Protein abundance in wild-type Arabidopsis thaliana Col-0 seedlings grown on sucrose agar (1 to 270 of 4327)

Whole wild-type Arabidopsis thaliana (Col-0) seedlings were grown for 15 days on Murashige and Skoog agar with 1% sucrose and harvested directly from the plates. Total protein was extracted in SDS and digested for label-free mass spectrometry. This material is the untreated baseline of a study on how the thylakoid lumen protease Deg1 affects the levels of the photoprotective proteins violaxanthin de-epoxidase (NPQ1) and PsbS (NPQ4).

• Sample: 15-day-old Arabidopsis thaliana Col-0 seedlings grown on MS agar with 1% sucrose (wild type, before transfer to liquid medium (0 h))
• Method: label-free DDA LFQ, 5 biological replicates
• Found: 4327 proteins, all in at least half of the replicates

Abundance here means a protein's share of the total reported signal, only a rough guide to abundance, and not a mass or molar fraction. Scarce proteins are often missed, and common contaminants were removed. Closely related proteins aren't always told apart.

Ribulose bisphosphate carboxylase large chain (rbcL): 10%; Ribulose bisphosphate carboxylase/oxygenase activase, chloroplastic (RCA): 3%; Ribulose bisphosphate carboxylase small subunit 1A, chloroplastic (RBCS-1A): 2.7%; ATP synthase subunit beta, chloroplastic (atpB): 2.7%; ATP synthase subunit alpha, chloroplastic (atpA): 2%; Ribulose bisphosphate carboxylase small subunit 2B, chloroplastic (RBCS-2B/RBCS-3B): 1.3%; Chlorophyll a-b binding protein CP26, chloroplastic (LHCB5): 1.2%; Photosystem II CP43 reaction center protein (psbC): 1.2%; Phosphoglycerate kinase 1, chloroplastic (PGK1): 1.1%; Glutamine synthetase, chloroplastic/mitochondrial (GLN2): 0.99%; Photosystem II D2 protein (psbD): 0.89%; Transketolase-1, chloroplastic (TKL-1): 0.88%; Photosystem II CP47 reaction center protein (psbB): 0.87%.
Beta carbonic anhydrase 1, chloroplastic (BCA1): 0.81%; Glyceraldehyde-3-phosphate dehydrogenase GAPB, chloroplastic (GAPB): 0.79%; Elongation factor 1-alpha 2 (A3): 0.77%; Oxygen-evolving enhancer protein 3-1, chloroplastic (PSBQ1): 0.77%; AT1G15820: 0.74%; Fructose-bisphosphate aldolase 2, chloroplastic (FBA2): 0.72%; Elongation factor Tu, chloroplastic (TUFA): 0.66%; Oxygen-evolving enhancer protein 2-1, chloroplastic (PSBP1): 0.62%; Oxygen-evolving enhancer protein 1-1, chloroplastic (PSBO1): 0.6%; Chaperonin 60 subunit alpha 1, chloroplastic (CPN60A1): 0.57%; Ferredoxin-dependent glutamate synthase 1, chloroplastic/mitochondrial (GLU1): 0.56%; Photosystem I P700 chlorophyll a apoprotein A2 (psaB): 0.55%; Cytochrome f (petA): 0.51%.
Photosystem II 22 kDa protein, chloroplastic (PSBS): 0.49%; 20 kDa chaperonin, chloroplastic (CPN20): 0.48%; Photosystem I reaction center subunit III, chloroplastic (PSAF): 0.48%; Photosystem I P700 chlorophyll a apoprotein A1 (psaA): 0.48%; Chloroplast stem-loop binding protein of 41 kDa b, chloroplastic (CSP41B): 0.46%; Photosystem II protein D1 (psbA): 0.45%; Sedoheptulose-1,7-bisphosphatase, chloroplastic (At3g55800): 0.44%; Glyceraldehyde-3-phosphate dehydrogenase GAPA1, chloroplastic (GAPA1): 0.44%; Chlorophyll a-b binding protein CP29.1, chloroplastic (LHCB4.1): 0.44%; ATP synthase gamma chain 1, chloroplastic (ATPC1): 0.43%; Photosystem I reaction center subunit XI, chloroplastic (PSAL): 0.42%; ATP synthase subunit delta, chloroplastic (ATPD): 0.42%; Phosphoribulokinase, chloroplastic (At1g32060): 0.41%.
Serine hydroxymethyltransferase 1, mitochondrial (SHM1): 0.41%; Fructose-bisphosphate aldolase 1, chloroplastic (FBA1): 0.4%; Large ribosomal subunit protein bL12cx (RPL12C/RPL12A): 0.4%; Chlorophyll a-b binding protein CP29.2, chloroplastic (LHCB4.2): 0.38%; Cytochrome b6 (petB): 0.35%; Elongation factor 2 (LOS1): 0.35%; Beta carbonic anhydrase 2, chloroplastic (BCA2): 0.33%; Ribulose bisphosphate carboxylase small subunit 1B, chloroplastic (RBCS-1B): 0.33%; ATP synthase subunit b, chloroplastic (atpF): 0.32%; Oxygen-evolving enhancer protein 3-2, chloroplastic (PSBQ2): 0.32%; 5-methyltetrahydropteroyltriglutamate--homocysteine methyltransferase 1 (MS1): 0.32%; Aminomethyltransferase, mitochondrial (GDCST): 0.31%; Photosystem I chlorophyll a/b-binding protein 3-1, chloroplastic (LHCA3): 0.3%.
Photosystem I chlorophyll a/b-binding protein 2, chloroplastic (LHCA2): 0.3%; Glycine dehydrogenase (decarboxylating) 1, mitochondrial (GLDP1): 0.29%; Polyprotein of EF-Ts, chloroplastic (PETs): 0.29%; Glycerate dehydrogenase HPR, peroxisomal (HPR): 0.28%; L-ascorbate peroxidase 1, cytosolic (APX1): 0.28%; Chlorophyll a-b binding protein 4, chloroplastic (LHCA4): 0.28%; Chlorophyll a-b binding protein 6, chloroplastic (LHCA1): 0.27%; Glycolate oxidase 1 (GLO1): 0.27%; ATPase b'-subunit (At4g32260): 0.26%; Ferredoxin--NADP reductase, leaf isozyme 1, chloroplastic (LFNR1): 0.26%; Catalase-2 (CAT2): 0.26%; ATP synthase subunit beta-2, mitochondrial (At5g08690/At5g08670/At5g08680): 0.25%; Lipoxygenase 2, chloroplastic (LOX2): 0.25%.
Cytochrome b6-f complex iron-sulfur subunit, chloroplastic (petC): 0.25%; Glyceraldehyde-3-phosphate dehydrogenase GAPA2, chloroplastic (GAPA2): 0.25%; Oxygen-evolving enhancer protein 1-2, chloroplastic (PSBO2): 0.24%; Ferredoxin--NADP reductase, leaf isozyme 2, chloroplastic (LFNR2): 0.24%; Myrosinase 1 (TGG1): 0.24%; Photosystem I reaction center subunit V, chloroplastic (PSAG): 0.24%; Photosystem I reaction center subunit IV A, chloroplastic (PSAE1): 0.23%; ADP,ATP carrier protein 1, mitochondrial (AAC1): 0.22%; Bifunctional enolase 2/transcriptional activator (ENO2): 0.22%; Malate dehydrogenase 2, peroxisomal (PMDH2): 0.22%; Serine--glyoxylate aminotransferase (AGT1): 0.22%; Glutamate--glyoxylate aminotransferase 1 (GGAT1): 0.22%; Peptidyl-prolyl cis-trans isomerase CYP20-3, chloroplastic (CYP20-3): 0.21%.
V-type proton ATPase catalytic subunit A (VHA-A): 0.21%; Elongation factor G, chloroplastic (CPEFG): 0.2%; Probable ribose-5-phosphate isomerase 3, chloroplastic (RPI3): 0.2%; 31 kDa ribonucleoprotein, chloroplastic (CP31A): 0.2%; ATP synthase epsilon chain, chloroplastic (atpE): 0.2%; Chloroplast stem-loop binding protein of 41 kDa a, chloroplastic (CSP41A): 0.19%; Calcium sensing receptor, chloroplastic (CAS): 0.19%; Triosephosphate isomerase, cytosolic (CTIMC): 0.19%; Fructose-1,6-bisphosphatase 1, chloroplastic (CFBP1): 0.19%; Uncharacterized protein At2g37660, chloroplastic (At2g37660): 0.19%; Heat shock protein 90-5, chloroplastic (HSP90-5): 0.18%; Nodulin-related protein 2 (At1g13930): 0.18%; Adenosylhomocysteinase 1 (SAHH1): 0.18%.
Peroxiredoxin Q, chloroplastic (PRXQ): 0.18%; Protein CURVATURE THYLAKOID 1A, chloroplastic (CURT1A): 0.17%; Fructose-bisphosphate aldolase 8, cytosolic (FBA8): 0.17%; Glycolate oxidase 2 (GLO2): 0.17%; Pyrophosphate-energized vacuolar membrane proton pump 1 (AVP1): 0.17%; Catalase-3 (CAT3): 0.17%; Chlorophyll a-b binding protein 3, chloroplastic (LHCB3): 0.16%; Small ribosomal subunit protein eS8z (RPS8A): 0.16%; Protein PLASTID TRANSCRIPTIONALLY ACTIVE 16, chloroplastic (PTAC16): 0.16%; Chaperone protein ClpC1, chloroplastic (CLPC1): 0.16%; Cytosolic isocitrate dehydrogenase [NADP] (CICDH): 0.15%; Superoxide dismutase [Fe] 1, chloroplastic (FSD1): 0.15%; Large ribosomal subunit protein uL3c (RPL3A): 0.15%.
Large ribosomal subunit protein uL3z (ARP1): 0.15%; Cytochrome b559 subunit alpha (psbE): 0.15%; Plastocyanin major isoform, chloroplastic (DRT112): 0.15%; Peroxiredoxin-2E, chloroplastic (PRXIIE): 0.15%; Small ribosomal subunit protein uS3c (rps3): 0.14%; UPF0603 protein At1g54780, chloroplastic (At1g54780): 0.14%; Nucleoside diphosphate kinase 1 (NDK1): 0.14%; Photosystem II reaction center protein H (psbH): 0.14%; Triosephosphate isomerase, chloroplastic (TIM): 0.14%; Heat shock 70 kDa protein 1 (HSP70-1): 0.14%; Glutathione S-transferase F2 (GSTF2): 0.13%; Triose phosphate/phosphate translocator TPT, chloroplastic (TPT): 0.13%; Ferredoxin--nitrite reductase, chloroplastic (NIR1): 0.13%.
Photosystem II stability/assembly factor HCF136, chloroplastic (HCF136): 0.13%; Geranylgeranyl diphosphate reductase, chloroplastic (CHLP): 0.13%; Glutathione S-transferase U19 (GSTU19): 0.13%; RNA-binding protein CP29B, chloroplastic (CP29B): 0.13%; Large ribosomal subunit protein uL1c (RPL1): 0.13%; Large ribosomal subunit protein uL4c (RPL4): 0.12%; Monodehydroascorbate reductase 1, peroxisomal (MDAR1): 0.12%; Small ribosomal subunit protein bS1c (RPS1): 0.12%; Fructose-bisphosphate aldolase 5, cytosolic (FBA5): 0.12%; Photosystem I reaction center subunit psaK, chloroplastic (PSAK): 0.12%; Small ribosomal subunit protein cS22 (PSRP2): 0.12%; Glutathione S-transferase F9 (GSTF9): 0.12%; Thylakoid lumenal 29 kDa protein, chloroplastic (TL29): 0.11%.
Small ribosomal subunit protein uS2z (RPSaA): 0.11%; Glutamate synthase 1 [NADH], chloroplastic (GLT1): 0.11%; Rhodanese-like domain-containing protein 4, chloroplastic (STR4): 0.11%; Translationally-controlled tumor protein 1 (TCTP1): 0.11%; Small ribosomal subunit protein uS7cz/uS7cy (rps7-A): 0.11%; ATP-dependent zinc metalloprotease FTSH 2, chloroplastic (FTSH2): 0.11%; Photosystem I reaction center subunit N, chloroplastic (PSAN): 0.11%; Plasma membrane-associated cation-binding protein 1 (PCAP1): 0.11%; Phosphoglycolate phosphatase 1A, chloroplastic (PGLP1B): 0.11%; NADPH-dependent alkenal/one oxidoreductase, chloroplastic (AOR): 0.11%; Cysteine synthase, chloroplastic/chromoplastic (OASB): 0.11%; Dihydrolipoyl dehydrogenase 1, mitochondrial (LPD1): 0.1%; Assimilatory sulfite reductase (ferredoxin), chloroplastic (SIR): 0.1%.
Puromycin-sensitive aminopeptidase (MPA1): 0.1%; Soluble inorganic pyrophosphatase 6, chloroplastic (PPA6): 0.1%; Glucose-1-phosphate adenylyltransferase small subunit, chloroplastic (APS1): 0.1%; Porphobilinogen deaminase, chloroplastic (HEMC): 0.1%; Protein TIC110, chloroplastic (TIC110): 0.099%; Uncharacterized protein At3g47070 (At3g47070): 0.098%; Histone H4 (At1g07660): 0.098%; Thioredoxin M1, chloroplastic (At1g03680): 0.097%; Large ribosomal subunit protein uL15c (RPL15): 0.096%; Large ribosomal subunit protein uL6c (RPL6): 0.095%; NADP-dependent glyceraldehyde-3-phosphate dehydrogenase (ALDH11A3): 0.095%; Phosphoglycerate kinase 3, cytosolic (PGK3): 0.092%; Glutathione S-transferase U20 (GSTU20): 0.09%.
Glutathione S-transferase F8, chloroplastic (GSTF8): 0.09%; Ketol-acid reductoisomerase, chloroplastic (At3g58610): 0.09%; Small ribosomal subunit protein uS13z/uS13y/uS13x (RPS18A): 0.089%; Large ribosomal subunit protein uL6z/uL6y (RPL9B): 0.089%; Trigger factor-like protein TIG, Chloroplastic (TIG): 0.088%; Thylakoid lumenal 16.5 kDa protein, chloroplastic (At4g02530): 0.088%; 14-3-3-like protein GF14 chi (GRF1): 0.088%; Cysteine synthase 1 (OASA1): 0.087%; Glycine dehydrogenase (decarboxylating) 2, mitochondrial (GLDP2): 0.087%; Alpha-glucan phosphorylase 2, cytosolic (PHS2): 0.087%; Phosphoglucomutase, chloroplastic (PGMP): 0.087%; S-adenosylmethionine synthase 4 (METK4): 0.086%; Small ribosomal subunit protein uS5c (rps5): 0.084%.
Chaperonin 60 subunit beta 1, chloroplastic (CPN60B1): 0.083%; Protein THYLAKOID FORMATION 1, chloroplastic (THF1): 0.082%; Plastid-lipid-associated protein 6, chloroplastic (PAP6): 0.082%; Large ribosomal subunit protein bL9c (RPL9): 0.082%; Patellin-1 (PATL1): 0.081%; Ribosome-recycling factor, chloroplastic (RRF): 0.081%; Beta-glucosidase 23 (BGLU23): 0.08%; ACT domain-containing protein ACR11 (ACR11): 0.08%; 2-Cys peroxiredoxin BAS1, chloroplastic (BAS1): 0.08%; Endoplasmin homolog (HSP90-7): 0.08%; Glycine-rich RNA-binding protein 7 (RBG7): 0.08%; AT2G34430: 0.079%; Probable mitochondrial-processing peptidase subunit beta, mitochondrial (MPPbeta): 0.079%.
Aspartate aminotransferase, chloroplastic (ASP5): 0.079%; Large ribosomal subunit protein uL5c (RPL5): 0.078%; Large ribosomal subunit protein uL11c (RPL11): 0.078%; Large ribosomal subunit protein uL23z (RPL23AA/RPL23AB): 0.078%; Large ribosomal subunit protein eL13z (RPL13B): 0.077%; Protein TIC 62, chloroplastic (TIC62): 0.076%; Uncharacterized protein At1g71500 (At1g71500): 0.075%; GDSL esterase/lipase ESM1 (ESM1): 0.075%; Photosystem II 10 kDa polypeptide, chloroplastic (PSBR): 0.074%; Large ribosomal subunit protein uL4z (RPL4A): 0.074%; Large ribosomal subunit protein uL14c (rpl14): 0.073%; Elongation factor 1-beta 2 (At5g19510): 0.073%; Pectinesterase/pectinesterase inhibitor 3 (PME3): 0.073%.
DEAD-box ATP-dependent RNA helicase 3, chloroplastic (RH3): 0.073%; Pyridoxal 5'-phosphate synthase subunit PDX1.1 (PDX11): 0.073%; Thiamine thiazole synthase, chloroplastic (THI1): 0.071%; Large ribosomal subunit protein uL5y/uL5x/uL5w (RPL11B/RPL11A): 0.071%; Peptidyl-prolyl cis-trans isomerase CYP38, chloroplastic (CYP38): 0.071%; Glucose-1-phosphate adenylyltransferase large subunit 1, chloroplastic (ADG2): 0.07%; Protein CURVATURE THYLAKOID 1B, chloroplastic (CURT1B): 0.07%; Presequence protease 1, chloroplastic/mitochondrial (PREP1): 0.07%; Probable elongation factor 1-gamma 2 (At1g57720): 0.069%; Magnesium protoporphyrin IX methyltransferase, chloroplastic (CHLM): 0.068%; Large ribosomal subunit protein eL21x/eL21w (RPL21E/RPL21A): 0.068%; Ribulose-5-phosphate-3-epimerase, chloroplastic (RPE): 0.068%; Glycine cleavage system H protein 3, mitochondrial (GDH3): 0.067%.
Germin-like protein subfamily 3 member 3 (GER3): 0.067%; Translocase of chloroplast 159, chloroplastic (TOC159): 0.067%; Glutathione S-transferase F10 (GSTF10): 0.067%; ADP-ribosylation factor 1 (ARF1): 0.067%; Fructose-1,6-bisphosphatase, cytosolic (CYFBP): 0.066%; Protein MET1, chloroplastic (MET1): 0.066%; Alcohol dehydrogenase class-3 (ADH2): 0.066%; Large ribosomal subunit protein uL10c (RPL10): 0.066%; Fasciclin-like arabinogalactan protein 8 (FLA8): 0.065%; Large ribosomal subunit protein uL2cz/uL2cy (rpl2-A): 0.065%; Cysteine proteinase RD21A (RD21A): 0.064%; Malate dehydrogenase [NADP], chloroplastic (At5g58330): 0.064%; GDP-mannose 3,5-epimerase (At5g28840): 0.064%.
Myrosinase 2 (TGG2): 0.064%; Carbamoyl phosphate synthase arginine-specific large chain, chloroplastic (CARB): 0.064%; Thioredoxin M2, chloroplastic (TRXM2): 0.064%; Delta(24)-sterol reductase (DIM): 0.064%; Monodehydroascorbate reductase, chloroplastic/mitochondrial (MDAR5): 0.064%; Small ribosomal subunit protein uS8c (rps8): 0.064%; Formate dehydrogenase, chloroplastic/mitochondrial (FDH1): 0.064%; Acetyl-coenzyme A carboxylase carboxyl transferase subunit alpha, chloroplastic (CAC3): 0.063%; Enoyl-[acyl-carrier-protein] reductase [NADH], chloroplastic (MOD1): 0.063%; D-glycerate 3-kinase, chloroplastic (GLYK): 0.063%; GTP-binding nuclear protein Ran-1 (RAN1/RAN3/RAN2): 0.063%; V-type proton ATPase subunit E1 (VHA-E1): 0.062%; Heat shock 70 kDa protein 6, chloroplastic (HSP70-6): 0.062%.
Bifunctional L-3-cyanoalanine synthase/cysteine synthase C1, mitochondrial (CYSC1): 0.062%; Phosphoenolpyruvate carboxylase 2 (PPC2): 0.062%; Malate dehydrogenase 1, mitochondrial (At1g53240): 0.061%; Methylenetetrahydrofolate reductase (NADH) 1 (MTHFR1): 0.061%; 2-Cys peroxiredoxin BAS1-like, chloroplastic (At5g06290): 0.061%; Glutathione S-transferase DHAR3, chloroplastic (DHAR3): 0.061%; Phosphoglycerate kinase 2, chloroplastic (At1g56190): 0.061%; S-adenosylmethionine synthase 3 (METK3): 0.061%; Phospholipase D alpha 1 (PLDALPHA1): 0.061%; 4-hydroxy-3-methylbut-2-en-1-yl diphosphate synthase (ferredoxin), chloroplastic (ISPG): 0.061%; Reactive Intermediate Deaminase A, chloroplastic (RIDA): 0.061%; Mitochondrial outer membrane protein porin 1 (VDAC1): 0.06%; Thioredoxin-like protein CDSP32, chloroplastic (CDSP32): 0.06%.
Bet v I/Major latex protein domain-containing protein (At4g23670): 0.06%; Small ribosomal subunit protein uS4z (RPS9B): 0.06%; Small ribosomal subunit protein uS4c (rps4): 0.06%; Actin-2 (ACT2/ACT8): 0.059%; Large ribosomal subunit protein eL28z (RPL28A): 0.059%; Uroporphyrinogen decarboxylase 2, chloroplastic (HEME2): 0.058%; Biotin carboxylase, chloroplastic (CAC2): 0.058%; Peroxidase 34 (PER34): 0.058%; Serine hydroxymethyltransferase 4 (SHM4): 0.058%; Protein HIGH CHLOROPHYLL FLUORESCENCE PHENOTYPE 244, chloroplastic (HCF244): 0.057%; Nitrilase 1 (NIT1): 0.057%; Large ribosomal subunit protein uL16c (rpl16): 0.057%; Large ribosomal subunit protein uL14x/uL14z/uL14y (RPL23A): 0.057%.
3-oxoacyl-[acyl-carrier-protein] synthase I, chloroplastic (KAS1): 0.057%; Thioredoxin H3 (TRX3): 0.056%; Mitochondrial dicarboxylate/tricarboxylate transporter DTC (DTC): 0.056%; Uncharacterized protein At5g02240 (At5g02240): 0.056%; ATP-dependent Clp protease proteolytic subunit 4, chloroplastic (CLPP4): 0.056%; Photosystem I iron-sulfur center (psaC): 0.055%; Small ribosomal subunit protein uS13c (RPS13): 0.055%; Oxalate--CoA ligase (AAE3): 0.055%; Photosystem I reaction center subunit IV B, chloroplastic (PSAE2): 0.055%; Glutathione S-transferase DHAR1, mitochondrial (DHAR1): 0.055%.

The most abundant proteins are Rubisco, Rubisco activase and other Calvin–Benson cycle enzymes, chloroplast ATP synthase, the core subunits of both photosystems and the PSII antenna proteins CP26 and CP29, as expected for green photosynthetic tissue. Photorespiratory enzymes such as mitochondrial serine hydroxymethyltransferase 1 and the glycine cleavage T protein also rank high. PsbS, one of the two proteins the study focuses on, is among the more abundant thylakoid proteins.